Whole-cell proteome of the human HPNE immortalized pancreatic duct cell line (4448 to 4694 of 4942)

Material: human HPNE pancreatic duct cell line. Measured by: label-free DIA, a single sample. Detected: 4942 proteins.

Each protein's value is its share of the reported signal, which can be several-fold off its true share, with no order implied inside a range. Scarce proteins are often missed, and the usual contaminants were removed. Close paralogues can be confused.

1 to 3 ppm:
{"gene_name": "ABCB8", "accession": "Q9NUT2", "protein_name": "Mitochondrial potassium channel ATP-binding subunit"}
{"gene_name": "ABI2", "accession": "Q9NYB9", "protein_name": "Abl interactor 2"}
{"gene_name": "ACAD11", "accession": "Q709F0", "protein_name": "Acyl-CoA dehydrogenase family member 11"}
{"gene_name": "ACOT11", "accession": "Q8WXI4", "protein_name": "Acyl-coenzyme A thioesterase 11"}
{"gene_name": "ACSS1", "accession": "Q9NUB1", "protein_name": "Acetyl-coenzyme A synthetase 2-like, mitochondrial"}
{"gene_name": "AFAP1", "accession": "Q8N556", "protein_name": "Actin filament-associated protein 1"}
{"gene_name": "AGAP3", "accession": "Q96P47", "protein_name": "Arf-GAP with GTPase, ANK repeat and PH domain-containing protein 3"}
{"gene_name": "AHCYL2", "accession": "Q96HN2", "protein_name": "Adenosylhomocysteinase 3"}
{"gene_name": "ALDH4A1", "accession": "P30038", "protein_name": "Delta-1-pyrroline-5-carboxylate dehydrogenase, mitochondrial"}
{"gene_name": "ANK1", "accession": "P16157", "protein_name": "Ankyrin-1"}
{"gene_name": "ANO1", "accession": "Q5XXA6", "protein_name": "Anoctamin-1"}
{"gene_name": "ANTXR2", "accession": "P58335", "protein_name": "Anthrax toxin receptor 2"}
{"gene_name": "APOE", "accession": "P02649", "protein_name": "Apolipoprotein E"}
{"gene_name": "ARMC9", "accession": "Q7Z3E5", "protein_name": "LisH domain-containing protein ARMC9"}
{"gene_name": "ARMH3", "accession": "Q5T2E6", "protein_name": "Armadillo-like helical domain-containing protein 3"}
{"gene_name": "ASPSCR1", "accession": "Q9BZE9", "protein_name": "Tether containing UBX domain for GLUT4"}
{"gene_name": "ATG4B", "accession": "Q9Y4P1", "protein_name": "Cysteine protease ATG4B"}
{"gene_name": "ATP8B1", "accession": "O43520", "protein_name": "Phospholipid-transporting ATPase IC"}
{"gene_name": "ATP9A", "accession": "O75110", "protein_name": "Probable phospholipid-transporting ATPase IIA"}
{"gene_name": "BCR", "accession": "P11274", "protein_name": "Breakpoint cluster region protein"}
{"gene_name": "BLOC1S1", "accession": "P78537", "protein_name": "Biogenesis of lysosome-related organelles complex 1 subunit 1"}
{"gene_name": "BNIP3", "accession": "Q12983", "protein_name": "BCL2/adenovirus E1B 19 kDa protein-interacting protein 3"}
{"gene_name": "BRD8", "accession": "Q9H0E9", "protein_name": "Bromodomain-containing protein 8"}
{"gene_name": "CAMK1", "accession": "Q14012", "protein_name": "Calcium/calmodulin-dependent protein kinase type 1"}
{"gene_name": "CAMK4", "accession": "Q16566", "protein_name": "Calcium/calmodulin-dependent protein kinase type IV"}
{"gene_name": "CARD19", "accession": "Q96LW7", "protein_name": "Caspase recruitment domain-containing protein 19"}
{"gene_name": "CBS", "accession": "P35520", "protein_name": "Cystathionine beta-synthase"}
{"gene_name": "CCDC127", "accession": "Q96BQ5", "protein_name": "Coiled-coil domain-containing protein 127"}
{"gene_name": "CCDC134", "accession": "Q9H6E4", "protein_name": "Coiled-coil domain-containing protein 134"}
{"gene_name": "CCDC9", "accession": "Q9Y3X0", "protein_name": "Coiled-coil domain-containing protein 9"}
{"gene_name": "CCDC91", "accession": "Q7Z6B0", "protein_name": "Coiled-coil domain-containing protein 91"}
{"gene_name": "CCDC97", "accession": "Q96F63", "protein_name": "Coiled-coil domain-containing protein 97"}
{"gene_name": "CD74", "accession": "P04233", "protein_name": "HLA class II histocompatibility antigen gamma chain"}
{"gene_name": "CDCA5", "accession": "Q96FF9", "protein_name": "Sororin"}
{"gene_name": "CDK16", "accession": "Q00536", "protein_name": "Cyclin-dependent kinase 16"}
{"gene_name": "CDKAL1", "accession": "Q5VV42", "protein_name": "Threonylcarbamoyladenosine tRNA methylthiotransferase"}
{"gene_name": "CDKN2B", "accession": "P42772", "protein_name": "Cyclin-dependent kinase 4 inhibitor B"}
{"gene_name": "CEP55", "accession": "Q53EZ4", "protein_name": "Centrosomal protein of 55 kDa"}
{"gene_name": "CGN", "accession": "Q9P2M7", "protein_name": "Cingulin"}
{"gene_name": "CHD2", "accession": "O14647", "protein_name": "Chromodomain-helicase-DNA-binding protein 2"}
{"gene_name": "CHD8", "accession": "Q9HCK8", "protein_name": "Chromodomain-helicase-DNA-binding protein 8"}
{"gene_name": "CHEK2", "accession": "O96017", "protein_name": "Serine/threonine-protein kinase Chk2"}
{"gene_name": "CIB1", "accession": "Q99828", "protein_name": "Calcium and integrin-binding protein 1"}
{"gene_name": "CKAP2", "accession": "Q8WWK9", "protein_name": "Cytoskeleton-associated protein 2"}
{"gene_name": "COX16", "accession": "Q9P0S2", "protein_name": "Cytochrome c oxidase assembly protein COX16 homolog, mitochondrial"}
{"gene_name": "CPS1", "accession": "P31327", "protein_name": "Carbamoyl-phosphate synthase [ammonia], mitochondrial"}
{"gene_name": "CREB1", "accession": "P16220", "protein_name": "Cyclic AMP-responsive element-binding protein 1"}
{"gene_name": "CRIP2", "accession": "P52943", "protein_name": "Cysteine-rich protein 2"}
{"gene_name": "CTH", "accession": "P32929", "protein_name": "Cystathionine gamma-lyase"}
{"gene_name": "CUEDC2", "accession": "Q9H467", "protein_name": "CUE domain-containing protein 2"}
{"gene_name": "CWC25", "accession": "Q9NXE8", "protein_name": "Pre-mRNA-splicing factor CWC25 homolog"}
{"gene_name": "CYBA", "accession": "P13498", "protein_name": "Cytochrome b-245 light chain"}
{"gene_name": "DDC", "accession": "P20711", "protein_name": "Aromatic-L-amino-acid decarboxylase"}
{"gene_name": "DDX51", "accession": "Q8N8A6", "protein_name": "ATP-dependent RNA helicase DDX51"}
{"gene_name": "DEF6", "accession": "Q9H4E7", "protein_name": "Differentially expressed in FDCP 6 homolog"}
{"gene_name": "DIAPH2", "accession": "O60879", "protein_name": "Protein diaphanous homolog 2"}
{"gene_name": "DMD", "accession": "P11532", "protein_name": "Dystrophin"}
{"gene_name": "DUSP23", "accession": "Q9BVJ7", "protein_name": "Dual specificity protein phosphatase 23"}
{"gene_name": "DYNLT3", "accession": "P51808", "protein_name": "Dynein light chain Tctex-type 3"}
{"gene_name": "ECT2", "accession": "Q9H8V3", "protein_name": "Protein ECT2"}
{"gene_name": "EEF1AKMT4", "accession": "P0DPD7", "protein_name": "EEF1A lysine methyltransferase 4"}
{"gene_name": "EHD3", "accession": "Q9NZN3", "protein_name": "EH domain-containing protein 3"}
{"gene_name": "EHMT1", "accession": "Q9H9B1", "protein_name": "Histone-lysine N-methyltransferase EHMT1"}
{"gene_name": "ELAVL2", "accession": "Q12926", "protein_name": "ELAV-like protein 2"}
{"gene_name": "ELF1", "accession": "P32519", "protein_name": "ETS-related transcription factor Elf-1"}
{"gene_name": "EP300", "accession": "Q09472", "protein_name": "Histone acetyltransferase p300"}
{"gene_name": "EPS8L1", "accession": "Q8TE68", "protein_name": "Epidermal growth factor receptor kinase substrate 8-like protein 1"}
{"gene_name": "EPS8L3", "accession": "Q8TE67", "protein_name": "Epidermal growth factor receptor kinase substrate 8-like protein 3"}
{"gene_name": "ETV6", "accession": "P41212", "protein_name": "Transcription factor ETV6"}
{"gene_name": "F11", "accession": "P03951", "protein_name": "Coagulation factor XI"}
{"gene_name": "FAIM", "accession": "Q9NVQ4", "protein_name": "Fas apoptotic inhibitory molecule 1"}
{"gene_name": "FAM120B", "accession": "Q96EK7", "protein_name": "Constitutive coactivator of peroxisome proliferator-activated receptor gamma"}
{"gene_name": "FAM133A", "accession": "Q8N9E0", "protein_name": "Protein FAM133A"}
{"gene_name": "FAM234A", "accession": "Q9H0X4", "protein_name": "Protein FAM234A"}
{"gene_name": "FAM83D", "accession": "Q9H4H8", "protein_name": "Protein FAM83D"}
{"gene_name": "FBXL18", "accession": "Q96ME1", "protein_name": "F-box/LRR-repeat protein 18"}
{"gene_name": "FGD4", "accession": "Q96M96", "protein_name": "FYVE, RhoGEF and PH domain-containing protein 4"}
{"gene_name": "FGFR1OP2", "accession": "Q9NVK5", "protein_name": "FGFR1 oncogene partner 2"}
{"gene_name": "FIBP", "accession": "O43427", "protein_name": "Acidic fibroblast growth factor intracellular-binding protein"}
{"gene_name": "FMC1", "accession": "Q96HJ9", "protein_name": "Protein FMC1 homolog"}
{"gene_name": "FNTB", "accession": "P49356", "protein_name": "Protein farnesyltransferase subunit beta"}
{"gene_name": "FOSL1", "accession": "P15407", "protein_name": "Fos-related antigen 1"}
{"gene_name": "FPGS", "accession": "Q05932", "protein_name": "Folylpolyglutamate synthase, mitochondrial"}
{"gene_name": "GALK2", "accession": "Q01415", "protein_name": "N-acetylgalactosamine kinase"}
{"gene_name": "GAN", "accession": "Q9H2C0", "protein_name": "Gigaxonin"}
{"gene_name": "GATC", "accession": "O43716", "protein_name": "Glutamyl-tRNA(Gln) amidotransferase subunit C, mitochondrial"}
{"gene_name": "GLIPR1", "accession": "P48060", "protein_name": "Glioma pathogenesis-related protein 1"}
{"gene_name": "GOLM2", "accession": "Q6P4E1", "protein_name": "Protein GOLM2"}
{"gene_name": "GPALPP1", "accession": "Q8IXQ4", "protein_name": "GPALPP motifs-containing protein 1"}
{"gene_name": "GPAT4", "accession": "Q86UL3", "protein_name": "Glycerol-3-phosphate acyltransferase 4"}
{"gene_name": "GPR89B", "accession": "P0CG08", "protein_name": "Golgi pH regulator B"}
{"gene_name": "GPT2", "accession": "Q8TD30", "protein_name": "Alanine aminotransferase 2"}
{"gene_name": "GSPT2", "accession": "Q8IYD1", "protein_name": "Eukaryotic peptide chain release factor GTP-binding subunit ERF3B"}
{"gene_name": "GULP1", "accession": "Q9UBP9", "protein_name": "PTB domain-containing engulfment adapter protein 1"}
{"gene_name": "HDHD3", "accession": "Q9BSH5", "protein_name": "Haloacid dehalogenase-like hydrolase domain-containing protein 3"}
{"gene_name": "HEATR6", "accession": "Q6AI08", "protein_name": "HEAT repeat-containing protein 6"}
{"gene_name": "HGFAC", "accession": "Q04756", "protein_name": "Hepatocyte growth factor activator serine protease"}
{"gene_name": "HIF1AN", "accession": "Q9NWT6", "protein_name": "Hypoxia-inducible factor 1-alpha inhibitor"}
{"gene_name": "HMCES", "accession": "Q96FZ2", "protein_name": "Abasic site processing protein HMCES"}
{"gene_name": "HOXB5", "accession": "P09067", "protein_name": "Homeobox protein Hox-B5"}
{"gene_name": "HPS3", "accession": "Q969F9", "protein_name": "BLOC-2 complex member HPS3"}
{"gene_name": "HSD17B2", "accession": "P37059", "protein_name": "17-beta-hydroxysteroid dehydrogenase type 2"}
{"gene_name": "IGF1R", "accession": "P08069", "protein_name": "Insulin-like growth factor 1 receptor"}
{"gene_name": "IGFBP1", "accession": "P08833", "protein_name": "Insulin-like growth factor-binding protein 1"}
{"gene_name": "IL18", "accession": "Q14116", "protein_name": "Interleukin-18"}
{"gene_name": "INTS10", "accession": "Q9NVR2", "protein_name": "Integrator complex subunit 10"}
{"gene_name": "INTS4", "accession": "Q96HW7", "protein_name": "Integrator complex subunit 4"}
{"gene_name": "IREB2", "accession": "P48200", "protein_name": "Iron-responsive element-binding protein 2"}
{"gene_name": "IRS1", "accession": "P35568", "protein_name": "Insulin receptor substrate 1"}
{"gene_name": "ISCA2", "accession": "Q86U28", "protein_name": "Iron-sulfur cluster assembly 2 homolog, mitochondrial"}
{"gene_name": "KAT7", "accession": "O95251", "protein_name": "Histone acetyltransferase KAT7"}
{"gene_name": "KIAA0586", "accession": "Q9BVV6", "protein_name": "Protein TALPID3"}
{"gene_name": "KIF1A", "accession": "Q12756", "protein_name": "Kinesin-like protein KIF1A"}
{"gene_name": "KIFAP3", "accession": "Q92845", "protein_name": "Kinesin-associated protein 3"}
{"gene_name": "KIFC1", "accession": "Q9BW19", "protein_name": "Kinesin-like protein KIFC1"}
{"gene_name": "KRI1", "accession": "Q8N9T8", "protein_name": "Protein KRI1 homolog"}
{"gene_name": "LGALS4", "accession": "P56470", "protein_name": "Galectin-4"}
{"gene_name": "LGALS9B", "accession": "Q3B8N2", "protein_name": "Galectin-9B"}
{"gene_name": "LRIF1", "accession": "Q5T3J3", "protein_name": "Ligand-dependent nuclear receptor-interacting factor 1"}
{"gene_name": "LRRC8A", "accession": "Q8IWT6", "protein_name": "Volume-regulated anion channel subunit LRRC8A"}
{"gene_name": "LRRC8E", "accession": "Q6NSJ5", "protein_name": "Volume-regulated anion channel subunit LRRC8E"}
{"gene_name": "MAN1B1", "accession": "Q9UKM7", "protein_name": "Endoplasmic reticulum mannosyl-oligosaccharide 1,2-alpha-mannosidase"}
{"gene_name": "MAP7", "accession": "Q14244", "protein_name": "Ensconsin"}
{"gene_name": "MAPK13", "accession": "O15264", "protein_name": "Mitogen-activated protein kinase 13"}
{"gene_name": "MAPT", "accession": "P10636", "protein_name": "Microtubule-associated protein tau"}
{"gene_name": "MARK3", "accession": "P27448", "protein_name": "MAP/microtubule affinity-regulating kinase 3"}
{"gene_name": "MDC1", "accession": "Q14676", "protein_name": "Mediator of DNA damage checkpoint protein 1"}
{"gene_name": "ME1", "accession": "P48163", "protein_name": "NADP-dependent malic enzyme"}
{"gene_name": "METTL26", "accession": "Q96S19", "protein_name": "Methyltransferase-like 26"}
{"gene_name": "METTL2B", "accession": "Q6P1Q9", "protein_name": "tRNA N(3)-cytidine methyltransferase METTL2B"}
{"gene_name": "MFSD10", "accession": "Q14728", "protein_name": "Major facilitator superfamily domain-containing protein 10"}
{"gene_name": "MIER1", "accession": "Q8N108", "protein_name": "Mesoderm induction early response protein 1"}
{"gene_name": "MIPEP", "accession": "Q99797", "protein_name": "Mitochondrial intermediate peptidase"}
{"gene_name": "MISP", "accession": "Q8IVT2", "protein_name": "Mitotic interactor and substrate of PLK1"}
{"gene_name": "MNAT1", "accession": "P51948", "protein_name": "CDK-activating kinase assembly factor MAT1"}
{"gene_name": "MOB3A", "accession": "Q96BX8", "protein_name": "MOB kinase activator 3A"}
{"gene_name": "MPC2", "accession": "O95563", "protein_name": "Mitochondrial pyruvate carrier 2"}
{"gene_name": "MTCL1", "accession": "Q9Y4B5", "protein_name": "Microtubule cross-linking factor 1"}
{"gene_name": "MTFP1", "accession": "Q9UDX5", "protein_name": "Mitochondrial fission process protein 1"}
{"gene_name": "MTFR1", "accession": "Q15390", "protein_name": "Mitochondrial fission regulator 1"}
{"gene_name": "MTMR2", "accession": "Q13614", "protein_name": "Phosphatidylinositol-3,5-bisphosphate 3-phosphatase MTMR2"}
{"gene_name": "MTR", "accession": "Q99707", "protein_name": "Methionine synthase"}
{"gene_name": "MX2", "accession": "P20592", "protein_name": "Interferon-induced GTP-binding protein Mx2"}
{"gene_name": "NANP", "accession": "Q8TBE9", "protein_name": "N-acylneuraminate-9-phosphatase"}
{"gene_name": "NEK6", "accession": "Q9HC98", "protein_name": "Serine/threonine-protein kinase Nek6"}
{"gene_name": "NIPA1", "accession": "Q7RTP0", "protein_name": "Magnesium transporter NIPA1"}
{"gene_name": "NMNAT1", "accession": "Q9HAN9", "protein_name": "Nicotinamide/nicotinic acid mononucleotide adenylyltransferase 1"}
{"gene_name": "NOMO1", "accession": "Q15155", "protein_name": "BOS complex subunit NOMO1"}
{"gene_name": "NOPCHAP1", "accession": "Q8N5I9", "protein_name": "NOP protein chaperone 1"}
{"gene_name": "NRP1", "accession": "O14786", "protein_name": "Neuropilin-1"}
{"gene_name": "NUDT16L1", "accession": "Q9BRJ7", "protein_name": "Tudor-interacting repair regulator protein"}
{"gene_name": "OXSM", "accession": "Q9NWU1", "protein_name": "3-oxoacyl-[acyl-carrier-protein] synthase, mitochondrial"}
{"gene_name": "PARL", "accession": "Q9H300", "protein_name": "Presenilin-associated rhomboid-like protein, mitochondrial"}
{"gene_name": "PCBD2", "accession": "Q9H0N5", "protein_name": "Pterin-4-alpha-carbinolamine dehydratase 2"}
{"gene_name": "PDCD2L", "accession": "Q9BRP1", "protein_name": "Programmed cell death protein 2-like"}
{"gene_name": "PDZD11", "accession": "Q5EBL8", "protein_name": "PDZ domain-containing protein 11"}
{"gene_name": "PECR", "accession": "Q9BY49", "protein_name": "Peroxisomal trans-2-enoyl-CoA reductase"}
{"gene_name": "PHKB", "accession": "Q93100", "protein_name": "Phosphorylase b kinase regulatory subunit beta"}
{"gene_name": "PIK3R2", "accession": "O00459", "protein_name": "Phosphatidylinositol 3-kinase regulatory subunit beta"}
{"gene_name": "PIP4P1", "accession": "Q86T03", "protein_name": "Type 1 phosphatidylinositol 4,5-bisphosphate 4-phosphatase"}
{"gene_name": "PJA2", "accession": "O43164", "protein_name": "E3 ubiquitin-protein ligase Praja-2"}
{"gene_name": "PLEKHF2", "accession": "Q9H8W4", "protein_name": "Pleckstrin homology domain-containing family F member 2"}
{"gene_name": "PLK1", "accession": "P53350", "protein_name": "Serine/threonine-protein kinase PLK1"}
{"gene_name": "PM20D2", "accession": "Q8IYS1", "protein_name": "Xaa-Arg dipeptidase"}
{"gene_name": "POLB", "accession": "P06746", "protein_name": "DNA polymerase beta"}
{"gene_name": "POLR2I", "accession": "P36954", "protein_name": "DNA-directed RNA polymerase II subunit RPB9"}
{"gene_name": "POLR2M", "accession": "Q6EEV4", "protein_name": "DNA-directed RNA polymerase II subunit GRINL1A, isoforms 4/5"}
{"gene_name": "PON3", "accession": "Q15166", "protein_name": "Serum paraoxonase/lactonase 3"}
{"gene_name": "PPCDC", "accession": "Q96CD2", "protein_name": "Phosphopantothenoylcysteine decarboxylase"}
{"gene_name": "PPIAL4A", "accession": "Q9Y536", "protein_name": "Peptidyl-prolyl cis-trans isomerase A-like 4A"}
{"gene_name": "PPP1R12C", "accession": "Q9BZL4", "protein_name": "Protein phosphatase 1 regulatory subunit 12C"}
{"gene_name": "PPP1R21", "accession": "Q6ZMI0", "protein_name": "Protein phosphatase 1 regulatory subunit 21"}
{"gene_name": "PRKACB", "accession": "P22694", "protein_name": "cAMP-dependent protein kinase catalytic subunit beta"}
{"gene_name": "PRPF39", "accession": "Q86UA1", "protein_name": "Pre-mRNA-processing factor 39"}
{"gene_name": "PTCD1", "accession": "O75127", "protein_name": "Pentatricopeptide repeat-containing protein 1, mitochondrial"}
{"gene_name": "PTPN6", "accession": "P29350", "protein_name": "Tyrosine-protein phosphatase non-receptor type 6"}
{"gene_name": "PYCARD", "accession": "Q9ULZ3", "protein_name": "Apoptosis-associated speck-like protein containing a CARD"}
{"gene_name": "PYGM", "accession": "P11217", "protein_name": "Glycogen phosphorylase, muscle form"}
{"gene_name": "QPRT", "accession": "Q15274", "protein_name": "Nicotinate-nucleotide pyrophosphorylase [carboxylating]"}
{"gene_name": "RABGEF1", "accession": "Q9UJ41", "protein_name": "Rab5 GDP/GTP exchange factor"}
{"gene_name": "RAP2C", "accession": "Q9Y3L5", "protein_name": "Ras-related protein Rap-2c"}
{"gene_name": "RBBP6", "accession": "Q7Z6E9", "protein_name": "E3 ubiquitin-protein ligase RBBP6"}
{"gene_name": "RBM38", "accession": "Q9H0Z9", "protein_name": "RNA-binding protein 38"}
{"gene_name": "RBM47", "accession": "A0AV96", "protein_name": "RNA-binding protein 47"}
{"gene_name": "RBM4B", "accession": "Q9BQ04", "protein_name": "RNA-binding protein 4B"}
{"gene_name": "RBMS2", "accession": "Q15434", "protein_name": "RNA-binding motif, single-stranded-interacting protein 2"}
{"gene_name": "RBMX2", "accession": "Q9Y388", "protein_name": "RNA-binding motif protein, X-linked 2"}
{"gene_name": "RDH13", "accession": "Q8NBN7", "protein_name": "Retinol dehydrogenase 13"}
{"gene_name": "RIMOC1", "accession": "A6NDU8", "protein_name": "RAB7A-interacting MON1-CCZ1 complex subunit 1"}
{"gene_name": "RIOK3", "accession": "O14730", "protein_name": "Serine/threonine-protein kinase RIO3"}
{"gene_name": "RNF149", "accession": "Q8NC42", "protein_name": "E3 ubiquitin-protein ligase RNF149"}
{"gene_name": "RPUSD4", "accession": "Q96CM3", "protein_name": "Pseudouridylate synthase RPUSD4, mitochondrial"}
{"gene_name": "RRM2B", "accession": "Q7LG56", "protein_name": "Ribonucleoside-diphosphate reductase subunit M2 B"}
{"gene_name": "RTN4IP1", "accession": "Q8WWV3", "protein_name": "NAD(P)H oxidoreductase RTN4IP1, mitochondrial"}
{"gene_name": "SEC14L2", "accession": "O76054", "protein_name": "SEC14-like protein 2"}
{"gene_name": "SELENOO", "accession": "Q9BVL4", "protein_name": "Protein adenylyltransferase SelO, mitochondrial"}
{"gene_name": "SELENOT", "accession": "P62341", "protein_name": "Thioredoxin reductase-like selenoprotein T"}
{"gene_name": "SIAE", "accession": "Q9HAT2", "protein_name": "Sialate O-acetylesterase"}
{"gene_name": "SIRT3", "accession": "Q9NTG7", "protein_name": "NAD-dependent protein deacetylase sirtuin-3, mitochondrial"}
{"gene_name": "SLC12A4", "accession": "Q9UP95", "protein_name": "Solute carrier family 12 member 4"}
{"gene_name": "SLC27A1", "accession": "Q6PCB7", "protein_name": "Long-chain fatty acid transport protein 1"}
{"gene_name": "SLC27A2", "accession": "O14975", "protein_name": "Long-chain fatty acid transport protein 2"}
{"gene_name": "SLC38A10", "accession": "Q9HBR0", "protein_name": "Solute carrier family 38 member 10"}
{"gene_name": "SMAD2", "accession": "Q15796", "protein_name": "Mothers against decapentaplegic homolog 2"}
{"gene_name": "SNX15", "accession": "Q9NRS6", "protein_name": "Sorting nexin-15"}
{"gene_name": "SNX18", "accession": "Q96RF0", "protein_name": "Sorting nexin-18"}
{"gene_name": "SPATA20", "accession": "Q8TB22", "protein_name": "Spermatogenesis-associated protein 20"}
{"gene_name": "SSH3", "accession": "Q8TE77", "protein_name": "Protein phosphatase Slingshot homolog 3"}
{"gene_name": "STX16", "accession": "O14662", "protein_name": "Syntaxin-16"}
{"gene_name": "SUMO4", "accession": "Q6EEV6", "protein_name": "Small ubiquitin-related modifier 4"}
{"gene_name": "SURF1", "accession": "Q15526", "protein_name": "Surfeit locus protein 1"}
{"gene_name": "TAF5", "accession": "Q15542", "protein_name": "Transcription initiation factor TFIID subunit 5"}
{"gene_name": "TAF6", "accession": "P49848", "protein_name": "Transcription initiation factor TFIID subunit 6"}
{"gene_name": "TCEAL1", "accession": "Q15170", "protein_name": "Transcription elongation factor A protein-like 1"}
{"gene_name": "TERF2", "accession": "Q15554", "protein_name": "Telomeric repeat-binding factor 2"}
{"gene_name": "TERF2IP", "accession": "Q9NYB0", "protein_name": "Telomeric repeat-binding factor 2-interacting protein 1"}
{"gene_name": "TIMM10B", "accession": "Q9Y5J6", "protein_name": "Mitochondrial import inner membrane translocase subunit Tim10 B"}
{"gene_name": "TIMP2", "accession": "P16035", "protein_name": "Metalloproteinase inhibitor 2"}
{"gene_name": "TIPIN", "accession": "Q9BVW5", "protein_name": "TIMELESS-interacting protein"}
{"gene_name": "TMED8", "accession": "Q6PL24", "protein_name": "Protein TMED8"}
{"gene_name": "TMEM223", "accession": "A0PJW6", "protein_name": "Transmembrane protein 223"}
{"gene_name": "TMEM41A", "accession": "Q96HV5", "protein_name": "Transmembrane protein 41A"}
{"gene_name": "TMEM68", "accession": "Q96MH6", "protein_name": "DGAT1/2-independent enzyme synthesizing storage lipids"}
{"gene_name": "TMPPE", "accession": "Q6ZT21", "protein_name": "Transmembrane protein with metallophosphoesterase domain"}
{"gene_name": "TRAPPC11", "accession": "Q7Z392", "protein_name": "Trafficking protein particle complex subunit 11"}
{"gene_name": "TRAPPC8", "accession": "Q9Y2L5", "protein_name": "Trafficking protein particle complex subunit 8"}
{"gene_name": "TRIM29", "accession": "Q14134", "protein_name": "Tripartite motif-containing protein 29"}
{"gene_name": "TRUB1", "accession": "Q8WWH5", "protein_name": "Pseudouridylate synthase TRUB1"}
{"gene_name": "TSTD1", "accession": "Q8NFU3", "protein_name": "Thiosulfate:glutathione sulfurtransferase"}
{"gene_name": "TTC38", "accession": "Q5R3I4", "protein_name": "Tetratricopeptide repeat protein 38"}
{"gene_name": "TUFT1", "accession": "Q9NNX1", "protein_name": "Tuftelin"}
{"gene_name": "TVP23B", "accession": "Q9NYZ1", "protein_name": "Golgi apparatus membrane protein TVP23 homolog B"}
{"gene_name": "UEVLD", "accession": "Q8IX04", "protein_name": "Ubiquitin-conjugating enzyme E2 variant 3"}
{"gene_name": "UIMC1", "accession": "Q96RL1", "protein_name": "BRCA1-A complex subunit RAP80"}
{"gene_name": "URI1", "accession": "O94763", "protein_name": "Unconventional prefoldin RPB5 interactor 1"}
{"gene_name": "USE1", "accession": "Q9NZ43", "protein_name": "Vesicle transport protein USE1"}
{"gene_name": "USP16", "accession": "Q9Y5T5", "protein_name": "Ubiquitin carboxyl-terminal hydrolase 16"}
{"gene_name": "USP36", "accession": "Q9P275", "protein_name": "Ubiquitin carboxyl-terminal hydrolase 36"}
{"gene_name": "VEZF1", "accession": "Q14119", "protein_name": "Vascular endothelial zinc finger 1"}
{"gene_name": "VPS8", "accession": "Q8N3P4", "protein_name": "Vacuolar protein sorting-associated protein 8 homolog"}
{"gene_name": "WWP1", "accession": "Q9H0M0", "protein_name": "NEDD4-like E3 ubiquitin-protein ligase WWP1"}
{"gene_name": "YEATS4", "accession": "O95619", "protein_name": "YEATS domain-containing protein 4"}
{"gene_name": "ZMAT2", "accession": "Q96NC0", "protein_name": "Zinc finger matrin-type protein 2"}
{"gene_name": "ZMYM4", "accession": "Q5VZL5", "protein_name": "Zinc finger MYM-type protein 4"}
{"gene_name": "ZMYND11", "accession": "Q15326", "protein_name": "Zinc finger MYND domain-containing protein 11"}
{"gene_name": "ZNF280C", "accession": "Q8ND82", "protein_name": "Zinc finger protein 280C"}
{"gene_name": "ZNF281", "accession": "Q9Y2X9", "protein_name": "Zinc finger protein 281"}